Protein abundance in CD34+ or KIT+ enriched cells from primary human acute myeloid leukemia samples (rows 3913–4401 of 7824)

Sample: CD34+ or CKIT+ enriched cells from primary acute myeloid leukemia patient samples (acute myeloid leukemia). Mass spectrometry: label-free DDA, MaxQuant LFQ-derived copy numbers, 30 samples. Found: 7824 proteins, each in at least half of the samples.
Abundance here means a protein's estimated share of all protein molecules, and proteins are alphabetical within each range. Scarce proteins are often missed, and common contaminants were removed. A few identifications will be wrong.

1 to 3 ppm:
AK1
ANAPC7
ASCC2
BAG4
BECN1
C2orf76
CD68
CETN3
CNOT11
COQ6
DCAF8
DNAJB12
EHMT2
EPN1
EXOC8
INPP5B
INPPL1
ITPK1
JCHAIN
KIT
MAN1A1
MED16
MMAA
MT-CO1
MTIF2
MXRA7
NFIC
NOL10
NR2C2
NSMCE1
ORC2
PIK3CG
PIK3R4
PIP4P2
PLEKHA2
PPIAL4G
PPIL2
RAP1A
RNF214
SCPEP1
SEC24A
SGPL1
SHC1
SMARCD1
SPNS1
SS18
TBC1D2B
TMEM230
TOX4
TUT7
VPS51
WDFY4
ZCCHC17
ZCCHC3
ZFAND1

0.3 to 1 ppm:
AAGAB
AAK1
ABHD17B
ABITRAM
ACP2
ACY3
AGAP2
AGPAT1
AGPAT3
AIF1L
AKAP17A
ALCAM
ALG2
ALOX5
ANKLE2
ANKMY2
ANXA3
APOBEC3G
ARFGEF2
ARHGAP27
ARIH2
ARRDC1
ASCC3
ATAD2
ATL2
ATP6V0A1
ATPAF1
ATXN7L3B
AUH
B4GALT6
BCAP29
BCKDK
BCL11A
BCL2L1
BIN1
BMI1
BMS1
BOD1L1
BRD2
BTD
BUD13
C12orf57
C15orf40
C18orf32
C2CD5
C6orf120
C8orf33
CANT1
CAPN7
CARD8
CAVIN2
CBR4
CC2D1A
CCDC117
CCDC91
CCZ1B/CCZ1
CD46
CD9
CDC23
CDK12
CEBPB
CELF1
CENPB
CENPV
CEP170
CEP43
CFAP298
CHKB
CHST14
CHTF18
CKAP4
CLCC1
CLEC12A
CLIP1
CLN5
CLU
CLUH
CNOT10
COG4
COG5
COG7
COIL
COQ3
CPD
CRELD2
CRIPT
CSNK1D
CST3
CXXC1
CYBB
DCAF11
DCTN5
DDX20
DDX28
DDX49
DDX55
DEPTOR
DERPC
DFFB
DGUOK
DHPS
DHX37
DHX8
DNAAF10
DNMT3A
DOCK5
DOHH
DOLPP1
DPH1
DPH5
E2F4
EBP
ECSIT
EEF1A2
EIF1AD
EIF2B5
EIF4EBP2
ELP4
ENPP4
ESS2
ETFRF1
FAM20B
FANCI
FARS2
FBXO4
FIBP
FMC1
FNBP4
GALE
GCHFR
GDPGP1
GEMIN2
GFM2
GGA1
GINS1
GINS2
GINS3
GINS4
GLMN
GMEB2
GNE
GOLGA5
GOLGB1
GOPC
GPN1
GRAMD4
GTF2A2
GTF2E1
GTF2H2/GTF2H2C
GTF3C3
GUCY1A1
HAUS4
HCK
HDAC3
HIRIP3
HLA-H
HMCES
HMG20B
HNMT
HSCB
HTT
HYI
IFIT5
IGKV2-28/IGKV2D-28
IKBIP
INO80C
INPP1
INTS1
INTS10
INTS11
INTS12
INTS6
INTS7
IRAK3
IRGQ
ISG20L2
ITGAX
ITSN2
JMJD6
KDELR1
KIAA0930
KRI1
KTI12
KYNU
LENG1
LEO1
LLPH
LPCAT4
LPGAT1
LRCH3
LRRC20
LRSAM1
LSG1
LUZP1
LYL1
MAEA
MAF1
MAGED2
MAN2C1
MAPK9
MBD1
MED17
MED18
MED21
MED27
MED9
MEF2A
MEF2D
MGAT1
MGLL
MIDEAS
MIOS
MIPEP
MKI67
MLF2
MLH1
MLST8
MOB3A
MPHOSPH10
MPLKIP
MRM1
MRPL32
MRPL35
MSL1
MT-ND2
MTM1
MTOR
MTRES1
MYCBP2
MYO9B
NAA25
NAA38
NABP1
NBAS
NBEAL2
NCK2
NCOR1
NDUFAF7
NDUFC1
NECAP1
NEDD4
NEMF
NFYA
NIPBL
NKIRAS2
NMT2
NOL7
NOL8
NOPCHAP1
NR2C2AP
NRF1
NSMCE2
NUDT18
NUP42
ORC5
OSBPL11
OSBPL9
PANK4
PARL
PARS2
PAXBP1
PBX2
PCM1
PEX16
PGM2L1
PHF10
PHF3
PHKA2
PHYKPL
PI4KA
PIP4K2C
PLA2G15
PLS1
PLXNB2
POLA2
POLG
POLR2K
POLR3A
POLR3D
POP1
POP4
POU2F2
PPP4R1
PPTC7
PRG2
PRKAR2B
PRKD2
PRPF18
PRRC2A
PSTPIP1
PTGR1
PTGR2
PTGS1
PTPN18
PXMP2
RAB24
RAB7B
RALBP1
RANBP9
RASL10B
RASSF5
RBM33
RBM45
RBMXL1
RCC1L
REPIN1
RFX1
RGS19
RIF1
RIN3
RIOX1
RMC1
RMND5A
RNF113A
RNF13
RNF31
RPS6KA5
RSBN1
RSRC1
RSRC2
SAMD1
SAP130
SAP30L
SARDH
SCAMP4
SCRIB
SDAD1
SEL1L
SENP3
SEPHS2
SFSWAP
SGF29
SGK3
SH2D1A
SIAE
SLAIN2
SLC25A29
SLC25A40
SLC33A1
SLC41A3
SLU7
SMAD1
SMARCAL1
SMC5
SMC6
SMIM7
SMIM8
SNUPN
SORL1
SOWAHD
SP110
SPC24
SPG7
SRFBP1
SS18L2
SSBP3
SSH3
STAG1
STEEP1
SUDS3
SULT1B1
SUPT7L
SUZ12
TAF5
TAF7
TAF8
TARS3
TASOR
TBC1D10B
TBC1D23
TBC1D8B
TELO2
TIGAR
TK1
TK2
TLK2
TM9SF1
TMBIM1
TMEM164
TMEM165
TMEM179B
TMEM222
TMEM263
TMEM35B
TMEM63A
TNFAIP2
TOMM40L
TRAPPC2/TRAPPC2B
TRAPPC9
TREX1
TRIM16
TRIM33
TRIP13
TRPV2
TRRAP
TSC22D3
TSEN34
TSPAN3
TTC33
UBAC1
UBAP2
UBE2H
UBE4B
UBL7
UNK
UQCC6
URB1
URB2
USF1
USF2
UTP14C
UTP20
UTP23
VAMP4
VAV3
VMP1
VPS37B
VPS53
VTN
WDHD1
WDR46
WDR75
WDR81
WDR89
YIPF4
YPEL5
ZAP70
ZBTB8OS
ZC3H13
ZC4H2
ZCRB1
ZMYM3
ZMYND8
ZNF598